**DNAJC7 – Uncharacterized protein, Gallus gallus**

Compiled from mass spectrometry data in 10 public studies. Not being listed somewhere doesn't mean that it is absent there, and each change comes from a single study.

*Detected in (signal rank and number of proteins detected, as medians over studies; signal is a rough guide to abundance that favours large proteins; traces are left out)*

• bursa of Fabricius (Gallus gallus with Reticuloendotheliosis virus)	#690 of 5600 (1 study)
• DT40 cells	#760 of 5100 (2 studies, 720 to 800)
• chondrogenic micromass culture	#1200 of 5900 (1 study)
• skeletal muscle	#680 of 1000 (1 study)
• midbrain	#1900 of 5800 (1 study)
• embryonic fibroblasts	#1200 of 2300 (1 study)
• brain	#2200 of 6300 (1 study)
• liver	#2800 of 5300 (1 study)

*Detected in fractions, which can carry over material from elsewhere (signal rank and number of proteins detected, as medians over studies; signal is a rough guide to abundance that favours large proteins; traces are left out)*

• DT40 cells, chromatin	#920 of 4200 (1 study)

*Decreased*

• day 15 vs day 1 of chondrogenic culture — chondrogenic micromass cultures from chicken embryonic limb bud chondroprogenitor cells — 3-fold (n=3)
• day 6 vs day 1 of chondrogenic culture — chondrogenic micromass cultures from chicken embryonic limb bud chondroprogenitor cells — 3-fold (n=3)

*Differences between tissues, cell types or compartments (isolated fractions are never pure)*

• migrasomes (collagen) vs cell body — Gallus gallus embryo cells — 1.5-fold lower (n=3)
• migrasomes (trypsin) vs cell body — Gallus gallus embryo cells — 1.4-fold lower (n=2)